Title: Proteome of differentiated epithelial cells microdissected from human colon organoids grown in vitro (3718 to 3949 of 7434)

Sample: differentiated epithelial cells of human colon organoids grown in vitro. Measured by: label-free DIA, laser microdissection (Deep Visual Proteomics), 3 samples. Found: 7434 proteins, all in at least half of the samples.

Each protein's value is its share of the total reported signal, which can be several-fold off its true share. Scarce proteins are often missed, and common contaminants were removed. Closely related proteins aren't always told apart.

Rank,Gene,Name,Amount (ppm),Seen in
3718,MAN2A2,Alpha-mannosidase 2x,26,3/3
3719,CCDC186,Coiled-coil domain-containing protein 186,26,3/3
3720,RNF181,E3 ubiquitin-protein ligase RNF181,26,3/3
3721,PIGT,GPI-anchor transamidase component PIGT,26,3/3
3722,DIDO1,Death-inducer obliterator 1,26,3/3
3723,APOD,Apolipoprotein D,26,3/3
3724,DOCK1,Dedicator of cytokinesis protein 1,26,3/3
3725,ITSN2,Intersectin-2,26,3/3
3726,PTPRH,Receptor-type tyrosine-protein phosphatase H,26,3/3
3727,PIGK,GPI-anchor transamidase,26,3/3
3728,ARHGEF11,Rho guanine nucleotide exchange factor 11,26,3/3
3729,ASPN,Asporin,26,2/3
3730,TNRC18,Trinucleotide repeat-containing gene 18 protein,26,3/3
3731,DHRS3,Short-chain dehydrogenase/reductase 3,26,3/3
3732,HBS1L,HBS1-like protein,26,3/3
3733,UBE2R2,Ubiquitin-conjugating enzyme E2 R2,26,3/3
3734,GPR107,Protein GPR107,26,3/3
3735,TUBB3,Tubulin beta-3 chain,26,3/3
3736,MID1,E3 ubiquitin-protein ligase Midline-1,25,3/3
3737,ATG4B,Cysteine protease ATG4B,25,3/3
3738,SERPINB8,Serpin B8,25,3/3
3739,ACE2,Angiotensin-converting enzyme 2,25,2/3
3740,ATG7,Ubiquitin-like modifier-activating enzyme ATG7,25,3/3
3741,ANTXR2,Anthrax toxin receptor 2,25,3/3
3742,CEP44,Centrosomal protein of 44 kDa,25,3/3
3743,NSMAF,Protein FAN,25,3/3
3744,MTCH1,Mitochondrial carrier homolog 1,25,3/3
3745,MTOR,Serine/threonine-protein kinase mTOR,25,3/3
3746,CFAP20,Cilia- and flagella-associated protein 20,25,3/3
3747,RHOT1,Mitochondrial Rho GTPase 1,25,3/3
3748,SHOC2,Leucine-rich repeat protein SHOC-2,25,3/3
3749,ECSIT,"Evolutionarily conserved signaling intermediate in Toll pathway, mitochondrial",25,3/3
3750,HEATR3,HEAT repeat-containing protein 3,25,3/3
3751,RALGAPB,Ral GTPase-activating protein subunit beta,25,3/3
3752,FRK,Tyrosine-protein kinase FRK,25,3/3
3753,MRPS11,Small ribosomal subunit protein uS11m,25,3/3
3754,TRADD,Tumor necrosis factor receptor type 1-associated DEATH domain protein,25,3/3
3755,TXNIP,Thioredoxin-interacting protein,25,3/3
3756,SH3BGRL,Adapter SH3BGRL,25,3/3
3757,CYGB,Cytoglobin,25,2/3
3758,NRDC,Nardilysin,25,3/3
3759,WASHC5,WASH complex subunit 5,25,3/3
3760,TFB2M,"Dimethyladenosine transferase 2, mitochondrial",25,3/3
3761,AGPAT3,1-acyl-sn-glycerol-3-phosphate acyltransferase gamma,25,3/3
3762,ZFPL1,Zinc finger protein-like 1,25,3/3
3763,INPP5F,Phosphatidylinositide phosphatase SAC2,25,2/3
3764,FAM98A,Protein FAM98A,25,3/3
3765,DRG2,Developmentally-regulated GTP-binding protein 2,25,3/3
3766,KHNYN,Protein KHNYN,25,3/3
3767,CTSA,Lysosomal protective protein,25,3/3
3768,LRATD2,Protein LRATD2,25,3/3
3769,ATOX1,Copper transport protein ATOX1,25,3/3
3770,FCSK,L-fucose kinase,25,3/3
3771,ETV6,Transcription factor ETV6,25,3/3
3772,UBE2J1,Ubiquitin-conjugating enzyme E2 J1,25,3/3
3773,LCMT1,Leucine carboxyl methyltransferase 1,25,3/3
3774,TIMM21,Mitochondrial import inner membrane translocase subunit Tim21,25,3/3
3775,ECHDC3,"Enoyl-CoA hydratase domain-containing protein 3, mitochondrial",25,3/3
3776,ASAP2,"Arf-GAP with SH3 domain, ANK repeat and PH domain-containing protein 2",25,3/3
3777,CTDP1,RNA polymerase II subunit A C-terminal domain phosphatase,25,3/3
3778,DPCD,Protein DPCD,25,3/3
3779,CCDC90B,"Coiled-coil domain-containing protein 90B, mitochondrial",25,3/3
3780,PIK3R1,Phosphatidylinositol 3-kinase regulatory subunit alpha,25,3/3
3781,NUDT9,"ADP-ribose pyrophosphatase, mitochondrial",25,3/3
3782,SPAG7,Sperm-associated antigen 7,25,3/3
3783,DCUN1D5,DCN1-like protein 5,25,3/3
3784,APLP2,Amyloid beta precursor like protein 2,25,3/3
3785,FAM98C,Protein FAM98C,25,3/3
3786,MOB2,MOB kinase activator 2,25,3/3
3787,GATAD2B,Transcriptional repressor p66-beta,25,3/3
3788,FNDC3A,Fibronectin type-III domain-containing protein 3A,25,3/3
3789,ADCY5,Adenylate cyclase type 5,25,3/3
3790,MAPK9,Mitogen-activated protein kinase 9,25,3/3
3791,MARVELD2,MARVEL domain-containing protein 2,25,3/3
3792,GRB7,Growth factor receptor-bound protein 7,25,3/3
3793,SCFD2,Sec1 family domain-containing protein 2,25,3/3
3794,TSSC4,U5 small nuclear ribonucleoprotein TSSC4,25,3/3
3795,LAMC2,Laminin subunit gamma-2,25,3/3
3796,C19orf53,Leydig cell tumor 10 kDa protein homolog,25,3/3
3797,FAM91A1,Protein FAM91A1,25,3/3
3798,PRMT3,Protein arginine N-methyltransferase 3,25,3/3
3799,METTL26,Methyltransferase-like 26,25,3/3
3800,STX8,Syntaxin-8,25,3/3
3801,PEX3,Peroxisomal biogenesis factor 3,25,3/3
3802,NIPSNAP3A,Protein NipSnap homolog 3A,25,3/3
3803,CA8,Carbonic anhydrase-related protein,25,3/3
3804,LIMD1,LIM domain-containing protein 1,25,3/3
3805,CAMK1D,Calcium/calmodulin-dependent protein kinase type 1D,25,3/3
3806,ALOX5,Polyunsaturated fatty acid 5-lipoxygenase,25,3/3
3807,PI4KA,Phosphatidylinositol 4-kinase alpha,25,3/3
3808,APAF1,Apoptotic protease-activating factor 1,25,3/3
3809,SIGLEC1,Sialoadhesin,25,3/3
3810,TBL3,Transducin beta-like protein 3,25,3/3
3811,COMTD1,Catechol O-methyltransferase domain-containing protein 1,25,3/3
3812,SCRN1,Secernin-1,25,3/3
3813,NCCRP1,F-box only protein 50,25,3/3
3814,TACC1,Transforming acidic coiled-coil-containing protein 1,25,3/3
3815,SEH1L,Nucleoporin SEH1,25,3/3
3816,NLN,"Neurolysin, mitochondrial",25,3/3
3817,SATB2,DNA-binding protein SATB2,25,3/3
3818,LHPP,Phospholysine phosphohistidine inorganic pyrophosphate phosphatase,25,3/3
3819,GCAT,"2-amino-3-ketobutyrate coenzyme A ligase, mitochondrial",25,3/3
3820,ZNF185,Zinc finger protein 185,25,3/3
3821,MPHOSPH6,M-phase phosphoprotein 6,25,3/3
3822,CRYBG2,Beta/gamma crystallin domain-containing protein 2,25,3/3
3823,NOP9,Nucleolar protein 9,25,3/3
3824,N4BP2L2,NEDD4-binding protein 2-like 2,25,3/3
3825,ELOVL7,Very long chain fatty acid elongase 7,25,3/3
3826,ISCU,Iron-sulfur cluster assembly enzyme ISCU,25,3/3
3827,MIEN1,Migration and invasion enhancer 1,25,3/3
3828,MMGT1,ER membrane protein complex subunit 5,25,3/3
3829,GALNT6,Polypeptide N-acetylgalactosaminyltransferase 6,25,3/3
3830,MPP7,MAGUK p55 subfamily member 7,25,3/3
3831,DPH5,Diphthine methyl ester synthase,25,3/3
3832,BICDL2,BICD family-like cargo adapter 2,25,3/3
3833,LACTB2,Endoribonuclease LACTB2,25,3/3
3834,UFSP2,Ufm1-specific protease 2,25,3/3
3835,NES,Nestin,25,3/3
3836,ADIPOR2,Adiponectin receptor protein 2,25,3/3
3837,ALAD,Delta-aminolevulinic acid dehydratase,24,3/3
3838,HAUS8,HAUS augmin-like complex subunit 8,24,3/3
3839,MUC12,Mucin-12,24,3/3
3840,ECI2,Enoyl-CoA delta isomerase 2,24,3/3
3841,MOV10,Helicase MOV-10,24,3/3
3842,TFIP11,Tuftelin-interacting protein 11,24,3/3
3843,BABAM2,BRISC and BRCA1-A complex member 2,24,3/3
3844,HNF1A,Hepatocyte nuclear factor 1-alpha,24,3/3
3845,MRPL53,Large ribosomal subunit protein mL53,24,3/3
3846,COQ4,"Ubiquinone biosynthesis protein COQ4 homolog, mitochondrial",24,3/3
3847,DUOX2,Dual oxidase 2,24,3/3
3848,SLC35A4,SLC35A4 upstream open reading frame protein,24,3/3
3849,SDR9C7,Short-chain dehydrogenase/reductase family 9C member 7,24,3/3
3850,SLMAP,Sarcolemmal membrane-associated protein,24,3/3
3851,GOLPH3,Golgi phosphoprotein 3,24,3/3
3852,LIMS1,LIM and senescent cell antigen-like-containing domain protein 1,24,3/3
3853,PEX11B,Peroxisomal membrane protein 11B,24,3/3
3854,LRRC15,Leucine-rich repeat-containing protein 15,24,2/3
3855,NCAPD3,Condensin-2 complex subunit D3,24,3/3
3856,MVB12A,Multivesicular body subunit 12A,24,3/3
3857,CHAMP1,Chromosome alignment-maintaining phosphoprotein 1,24,3/3
3858,CASD1,N-acetylneuraminate (7)9-O-acetyltransferase,24,3/3
3859,PTPRM,Receptor-type tyrosine-protein phosphatase mu,24,3/3
3860,KPNA2,Importin subunit alpha-1,24,3/3
3861,MED4,Mediator of RNA polymerase II transcription subunit 4,24,3/3
3862,EIF4G3,Eukaryotic translation initiation factor 4 gamma 3,24,3/3
3863,MPG,DNA-3-methyladenine glycosylase,24,3/3
3864,RSBN1,Lysine-specific demethylase 9,24,3/3
3865,DOCK6,Dedicator of cytokinesis protein 6,24,3/3
3866,MRPL48,Large ribosomal subunit protein mL48,24,3/3
3867,TMBIM6,Bax inhibitor 1,24,3/3
3868,NUDT8,Mitochondrial coenzyme A diphosphatase NUDT8,24,3/3
3869,CDC42EP4,Cdc42 effector protein 4,24,3/3
3870,RABGAP1,Rab GTPase-activating protein 1,24,3/3
3871,LGALSL,Galectin-related protein,24,3/3
3872,RUSF1,RUS family member 1,24,3/3
3873,MET,Hepatocyte growth factor receptor,24,3/3
3874,RIOK3,Serine/threonine-protein kinase RIO3,24,3/3
3875,RTN4IP1,"NAD(P)H oxidoreductase RTN4IP1, mitochondrial",24,3/3
3876,MFN2,Mitofusin-2,24,3/3
3877,ABRAXAS2,BRISC complex subunit Abraxas 2,24,3/3
3878,MICALL2,MICAL-like protein 2,24,3/3
3879,CDK7,Cyclin-dependent kinase 7,24,3/3
3880,CWF19L1,CWF19-like protein 1,24,3/3
3881,LARP4,La-related protein 4,24,3/3
3882,PRPF38A,Pre-mRNA-splicing factor 38A,24,3/3
3883,ANKFY1,Rabankyrin-5,24,3/3
3884,MAFF,Transcription factor MafF,24,3/3
3885,PGM2L1,"Glucose 1,6-bisphosphate synthase",24,3/3
3886,UBASH3B,Ubiquitin-associated and SH3 domain-containing protein B,24,3/3
3887,WNK2,Serine/threonine-protein kinase WNK2,24,3/3
3888,CHMP7,Charged multivesicular body protein 7,24,3/3
3889,CAMLG,Guided entry of tail-anchored proteins factor CAMLG,24,3/3
3890,STING1,Stimulator of interferon genes protein,24,3/3
3891,ADH1B,All-trans-retinol dehydrogenase [NAD(+)] ADH1B,24,2/3
3892,ZNF106,Zinc finger protein 106,24,3/3
3893,ARAF,Serine/threonine-protein kinase A-Raf,24,3/3
3894,HECTD1,E3 ubiquitin-protein ligase HECTD1,24,3/3
3895,DCAF13,DDB1- and CUL4-associated factor 13,24,3/3
3896,NOP14,Nucleolar protein 14,24,3/3
3897,NCAPD2,Condensin complex subunit 1,24,3/3
3898,ANO6,Anoctamin-6,24,3/3
3899,ERBB3,Receptor tyrosine-protein kinase erbB-3,24,3/3
3900,JUND,Transcription factor JunD,24,3/3
3901,DPH2,2-(3-amino-3-carboxypropyl)histidine synthase subunit 2,24,3/3
3902,A0A0G2JRQ6,Ig-like domain-containing protein,24,3/3
3903,NUDT12,NAD-capped RNA hydrolase NUDT12,24,3/3
3904,CAAP1,Caspase activity and apoptosis inhibitor 1,24,3/3
3905,STRIP1,Striatin-interacting protein 1,24,3/3
3906,GPATCH8,G patch domain-containing protein 8,24,3/3
3907,RABAC1,Prenylated Rab acceptor protein 1,24,3/3
3908,EMC6,ER membrane protein complex subunit 6,24,3/3
3909,BCS1L,Mitochondrial chaperone BCS1,24,3/3
3910,UQCC2,Ubiquinol-cytochrome c reductase complex assembly factor 2,24,3/3
3911,TCN2,Transcobalamin-2,24,3/3
3912,SMPDL3B,Acid sphingomyelinase-like phosphodiesterase 3b,24,3/3
3913,TUBB1,Tubulin beta-1 chain,24,3/3
3914,ARMC1,Armadillo repeat-containing protein 1,24,3/3
3915,BORCS6,BLOC-1-related complex subunit 6,24,3/3
3916,ALOXE3,Hydroperoxide isomerase ALOXE3,24,3/3
3917,TRAF2,TNF receptor-associated factor 2,24,3/3
3918,LDAF1,Lipid droplet assembly factor 1,24,3/3
3919,NFATC2IP,NFATC2-interacting protein,24,3/3
3920,MDN1,Midasin,24,3/3
3921,GFM2,"Ribosome-releasing factor 2, mitochondrial",24,3/3
3922,WDR55,WD repeat-containing protein 55,24,3/3
3923,TFB1M,"Dimethyladenosine transferase 1, mitochondrial",24,3/3
3924,NOL11,Nucleolar protein 11,24,3/3
3925,COL9A1,Collagen alpha-1(IX) chain,24,3/3
3926,ATE1,Arginyl-tRNA--protein transferase 1,24,3/3
3927,STX6,Syntaxin-6,24,3/3
3928,SDHAF4,"Succinate dehydrogenase assembly factor 4, mitochondrial",24,3/3
3929,HAX1,HCLS1-associated protein X-1,24,3/3
3930,PDK4,"[Pyruvate dehydrogenase (acetyl-transferring)] kinase isozyme 4, mitochondrial",24,3/3
3931,GOLGA1,Golgin subfamily A member 1,24,3/3
3932,MEAK7,MTOR-associated protein MEAK7,23,3/3
3933,PRAG1,Inactive tyrosine-protein kinase PRAG1,23,3/3
3934,METTL3,N(6)-adenosine-methyltransferase catalytic subunit METTL3,23,3/3
3935,KDM4B,Lysine-specific demethylase 4B,23,3/3
3936,AHCTF1,Protein ELYS,23,3/3
3937,PPAN,Suppressor of SWI4 1 homolog,23,3/3
3938,TMCC1,Transmembrane and coiled-coil domains protein 1,23,3/3
3939,SGK2,Serine/threonine-protein kinase Sgk2,23,3/3
3940,QPCT,Glutaminyl-peptide cyclotransferase,23,3/3
3941,PICK1,PRKCA-binding protein,23,3/3
3942,MRPL3,Large ribosomal subunit protein uL3m,23,3/3
3943,CCDC43,Coiled-coil domain-containing protein 43,23,3/3
3944,PELO,Protein pelota homolog,23,3/3
3945,MKKS,Alternative protein MKKS,23,3/3
3946,TMPRSS4,Transmembrane protease serine 4,23,3/3
3947,PCSK9,Proprotein convertase subtilisin/kexin type 9,23,3/3
3948,THOC7,THO complex subunit 7,23,3/3
3949,RPS6KA4,Ribosomal protein S6 kinase alpha-4,23,3/3